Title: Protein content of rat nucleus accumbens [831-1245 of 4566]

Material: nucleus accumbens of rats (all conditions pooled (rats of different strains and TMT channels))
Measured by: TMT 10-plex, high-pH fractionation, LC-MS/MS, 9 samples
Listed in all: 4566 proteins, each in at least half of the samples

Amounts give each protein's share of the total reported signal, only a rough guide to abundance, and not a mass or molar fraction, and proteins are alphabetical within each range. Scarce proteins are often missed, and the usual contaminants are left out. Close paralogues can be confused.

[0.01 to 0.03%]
gene	accession	description
A0A140TAA1	A0A140TAA1	
A0A1B0GWY3	A0A1B0GWY3	
A1m	Q63041	Alpha-1-macroglobulin
Abcb1	P43245	ATP-dependent translocase ABCB1
Abcb8	Q5RKI8	Mitochondrial potassium channel ATP-binding subunit
Abce1	D3ZD23	ATP binding cassette subfamily E member 1
Abhd11	D3ZXK4	sn-1-specific diacylglycerol lipase ABHD11
Acaca	P11497	Acetyl-CoA carboxylase 1
Acads	P15651	Short-chain specific acyl-CoA dehydrogenase, mitochondrial
Acadvl	P45953	Very long-chain specific acyl-CoA dehydrogenase, mitochondrial
Aco1	Q63270	Cytoplasmic aconitate hydratase
Acot2	O55171	Acyl-coenzyme A thioesterase 2, mitochondrial
Acot9	Q5U2X8	Acyl-CoA thioesterase 9
Acp1	P41498	Low molecular weight phosphotyrosine protein phosphatase
Acsbg1	Q924N5	Long-chain-fatty-acid--CoA ligase ACSBG1
Acsf3	D3ZUX7	Acyl-CoA synthetase family member 3
Acsl1	P18163	Long-chain-fatty-acid--CoA ligase 1
Actr1a	P85515	Alpha-centractin
Adam22	M0R5P8	ADAM metallopeptidase domain 22
Adam23	D3ZT36	ADAM metallopeptidase domain 23
Add3	Q62847	Gamma-adducin
Adgrl3	Q9Z173	Adhesion G protein-coupled receptor L3
Adsl	D3ZW08	Adenylosuccinate lyase
Adss	D4AEP0	Adenylosuccinate synthetase isozyme 2
Agap2	Q8CGU4	Arf-GAP with GTPase, ANK repeat and PH domain-containing protein 2
Agap3	A0A0G2JZ83	ArfGAP with GTPase domain, ankyrin repeat and PH domain 3
Agk	D3Z9L0	Acylglycerol kinase, mitochondrial
Agpat3	G3V648	1-acylglycerol-3-phosphate O-acyltransferase 3
Aifm1	Q9JM53	Apoptosis-inducing factor 1, mitochondrial
Aldh1l1	P28037	Cytosolic 10-formyltetrahydrofolate dehydrogenase
Aldh6a1	Q02253	Methylmalonate-semialdehyde/malonate-semialdehyde dehydrogenase [acylating], mitochondrial
Alg2	G3V6U3	Alpha-1,3/1,6-mannosyltransferase ALG2
Anks1b	P0C6S7	Ankyrin repeat and sterile alpha motif domain-containing protein 1B
Anlnl1	M0R9N8	Anillin
Anxa4	P55260	Annexin A4
Ap1b1	P52303	AP-1 complex subunit beta-1
Ap1m1	Q32Q06	AP-1 complex subunit mu-1
Apeh	P13676	Acylamino-acid-releasing enzyme
Apoa1	P04639	Apolipoprotein A-I
Apoo	M0R7G4	MICOS complex subunit
App	P08592	Amyloid-beta precursor protein
Aqp4	P47863	Aquaporin-4
Arcn1	Q66H80	Coatomer subunit delta
Arhgap1	D4A6C5	Rho GTPase activating protein 1
Arhgap26	D3ZMS4	Rho GTPase-activating protein 26
Arhgap32	F1MAK3	Rho GTPase activating protein 32
Arrb1	P29066	Beta-arrestin-1
Asap1	Q1AAU6	Arf-GAP with SH3 domain, ANK repeat and PH domain-containing protein 1
Atad3a	Q3KRE0	ATPase family AAA domain-containing protein 3A
Atp2b4	Q64542	Plasma membrane calcium-transporting ATPase 4
Atp5mk	Q9JJW3	ATP synthase F(0) complex subunit k, mitochondrial
Atp5pf	P21571	ATP synthase peripheral stalk subunit F6, mitochondrial
Atxn10	Q9ER24	Ataxin-10
Atxn2l	B3DMA1	Atxn2l protein
Auh	F1LU71	Methylglutaconyl-CoA hydratase, mitochondrial
Bcap31	Q6AY58	
Bcl11b	H9N1L3	BCL11 transcription factor B
Bdh1	P29147	D-beta-hydroxybutyrate dehydrogenase, mitochondrial
Blvra	P46844	Biliverdin reductase A
Brk1	D3ZUP5	Protein BRICK1
C2cd2l	A0A0G2K2V4	C2CD2-like
C3	P01026	Complement C3
Ca1	B0BNN3	Carbonic anhydrase 1
Cacna2d2	Q8CFG6	Voltage-dependent calcium channel subunit alpha-2/delta-2
Cacna2d3	Q8CFG5	Voltage-dependent calcium channel subunit alpha-2/delta-3
Cacybp	Q6AYK6	Calcyclin-binding protein
Cadm4	Q1WIM1	Cell adhesion molecule 4
Camsap2	D4AEC2	Calmodulin-regulated spectrin-associated protein 2
Cap2	P52481	Adenylyl cyclase-associated protein 2
Capza2	Q3T1K5	F-actin-capping protein subunit alpha-2
Caskin1	Q8VHK2	Caskin-1
Ccdc6	D4AEK9	Coiled-coil domain containing 6
Cd200	A0A5D0	Cd200 molecule
Cd59	P27274	CD59 glycoprotein
Cep170b	D4A1G8	Centrosomal protein 170B
Cfl2	M0RC65	Cofilin 2
Chchd3	D3ZUX5	Coiled-coil-helix-coiled-coil-helix domain containing 3
Chchd6	D4A7N1	MICOS complex subunit Mic25
Chgb	O35314	Secretogranin-1
Clasp1	F1LNR0	Cytoplasmic linker associated protein 1
Clu	P05371	Clusterin
Cmpk1	Q4KM73	UMP-CMP kinase
Cndp2	Q6Q0N1	Cytosolic non-specific dipeptidase
Cnrip1	Q5M7A7	CB1 cannabinoid receptor-interacting protein 1
Cntn2	P22063	Contactin-2
Cntnap1	P97846	Contactin-associated protein 1
Copa	G3V6T1	Coatomer subunit alpha
Copb2	O35142	Coatomer subunit beta'
Cops2	P61203	COP9 signalosome complex subunit 2
Cops6	D3ZI16	COP9 signalosome complex subunit 6
Coro2b	F1LMV9	Coronin
Coro7	O35828	Coronin-7
Cox7a2l	D3ZYX8	Cytochrome c oxidase subunit 7A2-like, mitochondrial
Cracdl	D3ZBU7	CRACD like
Crat	Q704S8	Carnitine O-acetyltransferase
Crk	Q63768	Adapter molecule crk
Csnk1d	Q06486	Casein kinase I isoform delta
Csnk2b	P67874	Casein kinase II subunit beta
Csrp1	P47875	Cysteine and glycine-rich protein 1
Ctnna2	D4A6H8	Catenin alpha-2
Cttnbp2	Q2IBD4	Cortactin-binding protein 2
Cul3	B5DF89	Cullin-3
Cul5	Q9JJ31	Cullin-5
Cyb5a	P00173	Cytochrome b5
Cyld	Q66H62	Ubiquitin carboxyl-terminal hydrolase CYLD
Dbi	P11030	Acyl-CoA-binding protein
Dctn3	D4A1B8	Dynactin 3-like 1
Ddx1	Q641Y8	ATP-dependent RNA helicase DDX1
Ddx17	E9PT29	RNA helicase
Dhx9	D4A9D6	RNA helicase
Diaph1	F1M775	Protein diaphanous homolog 1
Dmtn	D4A559	Dematin actin binding protein
Dnaja2	O35824	DnaJ homolog subfamily A member 2
Dnajc5	P60905	DnaJ homolog subfamily C member 5
Dnajc7	G3V8B8	DnaJ homolog subfamily C member 7
Dnpep	Q4V8H5	Aspartyl aminopeptidase
Dock3	F1M4N6	Dedicator of cyto-kinesis 3
Dpp3	O55096	Dipeptidyl peptidase 3
Dusp3	A0A0G2K3I9	Dual specificity protein phosphatase
Eci1	P23965	Enoyl-CoA delta isomerase 1, mitochondrial
Eci2	Q5XIC0	Enoyl-CoA delta isomerase 2
Egfr	G3V6K6	Receptor protein-tyrosine kinase
Eif2s3	P81795	Eukaryotic translation initiation factor 2 subunit 3, X-linked
Eif3c	B5DFC8	Eukaryotic translation initiation factor 3 subunit C
Eif3i	B0BNA7	Eukaryotic translation initiation factor 3 subunit I
Eif3l	G3V7G9	Eukaryotic translation initiation factor 3 subunit L
Eif5	Q07205	Eukaryotic translation initiation factor 5
Elavl1	B5DF91	ELAV-like protein 1
Eloc	P83941	Elongin-C
Enoph1	Q5PPH0	Enolase-phosphatase E1
Ensa	P60841	Alpha-endosulfine
Epn2	Q9Z1Z3	Epsin-2
Eri3	A0A1B0GWR1	ERI1 exoribonuclease family member 3
Erp44	Q5VLR5	
Etl4	M0R5H1	Enhancer trap locus 4
Exoc2	O54921	Exocyst complex component 2
Exoc4	Q62824	Exocyst complex component 4
Exoc7	O54922	Exocyst complex component 7
Exoc8	O54924	Exocyst complex component 8
Ezr	P31977	Ezrin
Fabp3	P07483	Fatty acid-binding protein, heart
Fam120a	D4AB03	Family with sequence similarity 120 member A
Farsb	Q68FT7	Phenylalanine--tRNA ligase beta subunit
Fdxr	P56522	NADPH:adrenodoxin oxidoreductase, mitochondrial
Fhit	Q9JIX3	Bis(5'-adenosyl)-triphosphatase
Fkbp3	G3V6L9	Peptidyl-prolyl cis-trans isomerase
Fkbp4	Q9QVC8	Peptidyl-prolyl cis-trans isomerase FKBP4
Fnbp1	Q8R511	Formin-binding protein 1
Fry	A0A0G2K749	FRY microtubule binding protein
Fth1	P19132	Ferritin heavy chain
Fubp1	Q32PX7	Far upstream element-binding protein 1
Fundc2	D3ZAQ0	FUN14 domain-containing protein 2
Fyn	Q62844	Tyrosine-protein kinase Fyn
Gabarapl2	P60522	Gamma-aminobutyric acid receptor-associated protein-like 2
Gabra1	P62813	Gamma-aminobutyric acid receptor subunit alpha-1
Gad1	P18088	Glutamate decarboxylase 1
Gars1	Q5I0G4	Glycine--tRNA ligase
Gclc	P19468	Glutamate--cysteine ligase catalytic subunit
Git1	Q9Z272	ARF GTPase-activating protein GIT1
Gk	Q63060	Glycerol kinase
Glg1	Q62638	Golgi apparatus protein 1
Glod4	Q5I0D1	Glyoxalase domain-containing protein 4
Gmfb	Q63228	Glia maturation factor beta
Gmpr	Q9Z244	GMP reductase 1
Gmps	Q4V7C6	GMP synthase [glutamine-hydrolyzing]
Gnaq	P82471	Guanine nucleotide-binding protein G(q) subunit alpha
Gnaz	P19627	Guanine nucleotide-binding protein G(z) subunit alpha
Gng13	G3V8Y0	G protein subunit gamma 13
Gnl1	Q6MG06	Guanine nucleotide-binding protein-like 1
Gnpda1	M0RCH5	
Gpr158	D4A6L0	Metabotropic glycine receptor
Gria3	G3V6Z5	Glutamate receptor
Grk2	P26817	Beta-adrenergic receptor kinase 1
Grm3	P31422	Metabotropic glutamate receptor 3
Grm5	P31424	Metabotropic glutamate receptor 5
Gsta4	P14942	Glutathione S-transferase alpha-4
Gstm1	P04905	Glutathione S-transferase Mu 1
Gstp1	P04906	Glutathione S-transferase P
Guk1	E9PTV0	Guanylate kinase
H1-0	P43278	Histone H1.0
H2ac18/H2aj	P0CC09	Histone H2A type 2-A
H2az1	P0C0S7	Histone H2A.Z
Hagh	O35952	Hydroxyacylglutathione hydrolase, mitochondrial
Hapln1	P03994	Hyaluronan and proteoglycan link protein 1
Hdgfl3	Q923W4	Hepatoma-derived growth factor-related protein 3
Hip1r	F1LML7	Huntingtin interacting protein 1 related
Hmox2	P23711	Heme oxygenase 2
Hnrnpd	Q9JJ54	Heterogeneous nuclear ribonucleoprotein D0
Hnrnpdl	Q3SWU3	Heterogeneous nuclear ribonucleoprotein D-like
Hpx	P20059	Hemopexin
Hsd17b12	Q6P7R8	Very-long-chain 3-oxoacyl-CoA reductase
Hsd17b4	P97852	Peroxisomal multifunctional enzyme type 2
Htra2	B0BNB9	Serine protease HTRA2, mitochondrial
Htt	P51111	Huntingtin
Iah1	Q711G3	Isoamyl acetate-hydrolyzing esterase 1 homolog
Idh2	P56574	Isocitrate dehydrogenase [NADP], mitochondrial
Impa1	P97697	Inositol monophosphatase 1
Ipo5	D4A781	Importin 5
Isyna1	Q6AYK3	Inositol-3-phosphate synthase 1
Ivd	P12007	Isovaleryl-CoA dehydrogenase, mitochondrial
Kbtbd11	D4A5J1	Kelch repeat and BTB domain containing 11
Kif1a	F1M4A4	Kinesin-like protein KIF1A
Kif5b	Q2PQA9	Kinesin-1 heavy chain
Klc2	B2GV74	Kinesin light chain
Kpna3	Q56R18	Importin subunit alpha
Ksr2	M0RBD3	Kinase suppressor of ras 2
Kyat3	Q58FK9	Kynurenine--oxoglutarate transaminase 3
L1cam	Q05695	Neural cell adhesion molecule L1
Lancl1	Q9QX69	Glutathione S-transferase LANCL1
Lap3	Q68FS4	Cytosol aminopeptidase
Lmo7	A0A0G2K8R3	LIM domain 7
Lonp1	Q924S5	Lon protease homolog, mitochondrial
Lrrc47	F1LT49	Leucine rich repeat containing 47
Madd	O08873	MAP kinase-activating death domain protein
Mapk10	P49187	Mitogen-activated protein kinase 10
Mark2	O08679	Serine/threonine-protein kinase MARK2
Mobp	Q63327	Myelin-associated oligodendrocyte basic protein
Mpp3	O88954	MAGUK p55 subfamily member 3
Mrps36	M0R776	
Myh14	F1LNF0	Myosin heavy chain 14
Myl6	Q64119	Myosin light polypeptide 6
Myo1d	Q63357	Unconventional myosin-Id
Myo6	D4A5I9	Unconventional myosin-VI
Nap1l1	Q9Z2G8	Nucleosome assembly protein 1-like 1
Nars1	F1LPV0	Asparagine--tRNA ligase, cytoplasmic
Nckipsd	D3ZWX4	NCK interacting protein with SH3 domain
Ndufa13	D3ZE15	NADH dehydrogenase [ubiquinone] 1 alpha subcomplex subunit 13
Ndufb8	B2RYS8	NADH dehydrogenase [ubiquinone] 1 beta subcomplex subunit 8, mitochondrial
Ndufc2	Q5PQZ9	NADH dehydrogenase [ubiquinone] 1 subunit C2
Ndufs2	Q641Y2	NADH dehydrogenase [ubiquinone] iron-sulfur protein 2, mitochondrial
Ndufs7	Q5RJN0	
Ndufv3	G3V644	NADH:ubiquinone oxidoreductase subunit V3
Necap1	P69682	Adaptin ear-binding coat-associated protein 1
Negr1	Q9Z0J8	Neuronal growth regulator 1
Nexn	Q9Z2J4	Nexilin
Ngef	Q5BKC9	Ephexin-1
Nln	P42676	Neurolysin, mitochondrial
Nme3	G3V816	Nucleoside diphosphate kinase
Nos1	P29476	Nitric oxide synthase 1
Nptxr	O35764	Neuronal pentraxin receptor
Nrcam	Q6PW34	Neuronal cell adhesion molecule
Nrn1	O08957	Neuritin
Nt5dc3	D3ZAI6	5'-nucleotidase domain containing 3
Nucks1	Q9EPJ0	Nuclear ubiquitous casein and cyclin-dependent kinase substrate 1
Nudc	Q63525	Nuclear migration protein nudC
Numbl	A1L1I3	Numb-like protein
Ogt	P56558	UDP-N-acetylglucosamine--peptide N-acetylglucosaminyltransferase 110 kDa subunit
Opcml	P32736	Opioid-binding protein/cell adhesion molecule
Osbp	D4A9D8	Oxysterol-binding protein
Osbpl1a	Q8K4M9	Oxysterol-binding protein-related protein 1
Pabpc4	G3V9N0	Polyadenylate-binding protein
Pacsin2	Q9QY17	Protein kinase C and casein kinase substrate in neurons 2 protein
Pals2	B5DFE0	Protein associated with LIN7 2, MAGUK p55 family member
Pam	P14925	Peptidylglycine alpha-amidating monooxygenase
Pck2	F1LQJ7	Phosphoenolpyruvate carboxykinase [GTP], mitochondrial
Pcsk1n	Q9QXU9	ProSAAS
Pdia4	P38659	Protein disulfide-isomerase A4
Pdk2	Q64536	[Pyruvate dehydrogenase (acetyl-transferring)] kinase isozyme 2, mitochondrial
Pdk3	B5DFI9	
Penk	P04094	Proenkephalin-A
Pgap1	Q765A7	GPI inositol-deacylase
Pgls	P85971	6-phosphogluconolactonase
Pgm3	B2RYN0	Phosphoacetylglucosamine mutase
Phgdh	O08651	D-3-phosphoglycerate dehydrogenase
Pin1	B0BNL2	Peptidyl-prolyl cis-trans isomerase
Pip4k2a	Q9R0I8	Phosphatidylinositol 5-phosphate 4-kinase type-2 alpha
Pitpnm1	Q5U2N3	Membrane-associated phosphatidylinositol transfer protein 1
Plch2	D4AAX6	Phosphoinositide phospholipase C
Plpp3	P97544	Phospholipid phosphatase 3
Plxnb2	D3ZQ57	Plexin B2
Pmm2	B5DF46	Phosphomannomutase
Pnp	P85973	Purine nucleoside phosphorylase
Por	P00388	NADPH--cytochrome P450 reductase
Ppa1	F7EPH4	inorganic diphosphatase
Ppib	P24368	Peptidyl-prolyl cis-trans isomerase B
Ppil4	D4AEG3	Peptidyl-prolyl cis-trans isomerase
Ppm1b	Q99ND8	
Ppp1cb	P62142	Serine/threonine-protein phosphatase PP1-beta catalytic subunit
Prep	O70196	Prolyl endopeptidase
Prepl	Q5HZA6	Prolyl endopeptidase-like
Prkca	P05696	Protein kinase C alpha type
Prmt5	D4A0E8	Protein arginine N-methyltransferase 5
Prxl2a	Q6AXX6	Peroxiredoxin-like 2A
Psip1	Q812D1	PC4 and SFRS1-interacting protein
Psma4	P21670	Proteasome subunit alpha type-4
Psma7	P48004	Proteasome subunit alpha type-7
Psmb6	P28073	Proteasome subunit beta type-6
Psmb7	Q9JHW0	Proteasome subunit beta type-7
Psmc1	P62193	26S proteasome regulatory subunit 4
Psmc4	Q63570	26S proteasome regulatory subunit 6B
Psmc5	P62198	26S proteasome regulatory subunit 8
Psmc6	G3V6W6	26S proteasome regulatory subunit 10B
Psmd1	O88761	26S proteasome non-ATPase regulatory subunit 1
Psmd11	F1LMZ8	26S proteasome non-ATPase regulatory subunit 11
Psmd12	Q5XIC6	26S proteasome non-ATPase regulatory subunit 12
Psmd14	Q4V8E2	
Ptges3	P83868	Prostaglandin E synthase 3
Ptpa	B2RYQ2	Serine/threonine-protein phosphatase 2A activator
Ptprs	Q64605	Receptor-type tyrosine-protein phosphatase S
Puf60	Q9WV25	Poly(U)-binding-splicing factor PUF60
Pvalb	P02625	Parvalbumin alpha
Qki	Q91XU1	KH domain-containing RNA-binding protein QKI
Rab11fip5	A0A0G2K4A0	Rab11 family-interacting protein 5
Rab12	P35284	Ras-related protein Rab-12
Rab7a	P09527	Ras-related protein Rab-7a
Rabep1	O35550	Rab GTPase-binding effector protein 1
Rabgap1	D3ZX42	RAB GTPase activating protein 1
Rabggta	Q08602	Geranylgeranyl transferase type-2 subunit alpha
Rabl6	D3ZKQ4	RAB, member RAS oncogene family-like 6
Rack1	P63245	Small ribosomal subunit protein RACK1
Raly	Q5PQR0	RCG37353, isoform CRA_b
Ran/Rasl2-9	P62828	GTP-binding nuclear protein Ran
Ranbp1	D4A2G9	RAN binding protein 1
Rap1gap	F1LV89	Rap1 GTPase-activating protein
Rapgef4	Q9Z1C7	Rap guanine nucleotide exchange factor 4
Rars1	P40329	Arginine--tRNA ligase, cytoplasmic
Rasgrf1	P28818	Ras-specific guanine nucleotide-releasing factor 1
Rbm14	M0R9Q1	RNA-binding protein 14
Rbm44	D3Z987	RNA-binding protein 44
Rcn1	D3ZUB0	Reticulocalbin-1
Rcn2	Q62703	Reticulocalbin-2
Rdx	E9PT65	Radixin
Reep5	B2RZ37	Receptor expression-enhancing protein 5
Rhog	Q32PX6	Rho-related GTP-binding protein RhoG
Rida	P52759	2-iminobutanoate/2-iminopropanoate deaminase
Ro60	D3ZRN5	RNA-binding protein RO60
Rph3a	P47709	Rabphilin-3A
Rpl10	Q6PDV7	Large ribosomal subunit protein uL16
Rpl11	P62914	Large ribosomal subunit protein uL5
Rpl13a	P35427	Large ribosomal subunit protein uL13
Rpl24	P83732	Large ribosomal subunit protein eL24
Rpl37a	P61515	Large ribosomal subunit protein eL43
Rpl6	P21533	Large ribosomal subunit protein eL6
Rplp0	P19945	Large ribosomal subunit protein uL10
Rpn1	P07153	Dolichyl-diphosphooligosaccharide--protein glycosyltransferase subunit 1
Rpn2	P25235	Dolichyl-diphosphooligosaccharide--protein glycosyltransferase subunit 2
Rps13	P62278	Small ribosomal subunit protein uS15
Rps16	P62250	Small ribosomal subunit protein uS9
Rps24	P62850	Small ribosomal subunit protein eS24
Rps25	P62853	Small ribosomal subunit protein eS25
Rps28	P62859	Small ribosomal subunit protein eS28
Rps3a	P49242	Small ribosomal subunit protein eS1
Rps5	P24050	Small ribosomal subunit protein uS7
Rps6	P62755	Small ribosomal subunit protein eS6
Rps8	P62243	Small ribosomal subunit protein eS8
Rras2	Q5BJU0	RAS related 2
Rrbp1	F1M853	Ribosome-binding protein 1
Ryr2	B0LPN4	Ryanodine receptor 2
S100a13	D3ZTB5	
Sacm1l	Q9ES21	Phosphatidylinositol-3-phosphatase SAC1
Safb	O88453	Scaffold attachment factor B1
Scai	F1M3P6	Protein SCAI
Scg5	P27682	Neuroendocrine protein 7B2
Sec23a	A0A0G2JZM2	Protein transport protein SEC23
Sec31a	Q9Z2Q1	Protein transport protein Sec31A
Septin2	Q91Y81	Septin-2
Septin3	Q9WU34	Neuronal-specific septin-3
Sgtb	Q80W98	Small glutamine-rich tetratricopeptide repeat-containing protein beta
Shmt2	Q5U3Z7	Serine hydroxymethyltransferase
Sipa1l1	O35412	Signal-induced proliferation-associated 1-like protein 1
Slc12a2	E9PTX9	Solute carrier family 12 member 2
Slc25a20	P97521	Mitochondrial carnitine/acylcarnitine carrier protein
Slc27a1	P97849	Long-chain fatty acid transport protein 1
Slc2a13	Q921A2	Proton myo-inositol cotransporter
Slc32a1	O35458	Vesicular inhibitory amino acid transporter
Slc6a1	P23978	Sodium- and chloride-dependent GABA transporter 1
Slc6a17	P31662	Sodium-dependent neutral amino acid transporter SLC6A17
Slc6a9	P28572	Sodium- and chloride-dependent glycine transporter 1
Smpdl3b	Q4V7D9	Acid sphingomyelinase-like phosphodiesterase
Sntb1	D3ZWC6	Beta-1-syntrophin
Snx1	Q99N27	Sorting nexin-1
Snx12	D4A719	Sorting nexin 12
Snx2	B2RYP4	Sorting nexin-2
Snx6	B5DEY8	Sorting nexin
Sorcs2	D3ZW09	Sortilin-related VPS10 domain containing receptor 2
Sptbn4	A0A0G2K677	Spectrin, beta, non-erythrocytic 4
Sri	B0BNJ1	LOC683667 protein
Srsf1	D4A9L2	Serine/arginine-rich splicing factor 1
Strap	Q5XIG8	Serine-threonine kinase receptor-associated protein
Stx12	G3V7P1	Syntaxin-12
Stxbp5l	D3ZU84	Syntaxin binding protein 5L
Sub1	Q63396	Activated RNA polymerase II transcriptional coactivator p15
Svip	P0C0A9	Small VCP/p97-interacting protein
Syncrip	M0R735	Heterogeneous nuclear ribonucleoprotein Q
Synpr	P22831	Synaptoporin
Syt12	P97610	Synaptotagmin-12
Tagln	P31232	Transgelin
Tardbp	I6L9G6	
Tars2	Q68FW7	Threonine--tRNA ligase, mitochondrial
Tceal5	M0RDJ7	Transcription elongation factor A like 5
Tfam	Q91ZW1	Transcription factor A, mitochondrial
Tns1	F1LN42	Tensin 1
Tom1l2	A0A0G2K9L2	Target of myb1 like 2 membrane trafficking protein
Tomm34	Q3KRD5	Mitochondrial import receptor subunit TOM34
Tst	P24329	Thiosulfate sulfurtransferase
Twf1	Q5RJR2	Twinfilin-1
Twf2	B0BMY7	Twinfilin actin-binding protein 2
Uba2	F1LS72	SUMO-activating enzyme subunit 2
Uba3	Q99MI7	NEDD8-activating enzyme E1 catalytic subunit
Uba5	Q5M7A4	Ubiquitin-like modifier-activating enzyme 5
Ube2o	F1M403	Ubiquitin-conjugating enzyme E2O
Unc13a	Q62768	Protein unc-13 homolog A
Upf1	A0A0U1RS25	Regulator of nonsense transcripts 1
Usp14	Q5U2N2	Ubiquitin carboxyl-terminal hydrolase
Usp7	Q4VSI4	Ubiquitin carboxyl-terminal hydrolase 7
Vapb	Q9Z269	Vesicle-associated membrane protein-associated protein B
Vars1	Q04462	Valine--tRNA ligase
Vgf	P20156	Neurosecretory protein VGF
Vps4a	Q793F9	Vacuolar protein sorting-associated protein 4A
Vps53	B4F763	Vacuolar protein sorting-associated protein 53 homolog
Wasf1	Q5BJU7	Actin-binding protein WASF1
Wdfy3	A0A0G2K9M4	WD repeat and FYVE domain-containing protein 3
Wdr47	G3V9M3	WD repeat domain 47
Zc2hc1a	B5DF95	Zinc finger C2HC domain-containing protein 1A
Zwint	Q8VIL3	Outer kinetochore KNL1 complex subunit ZWINT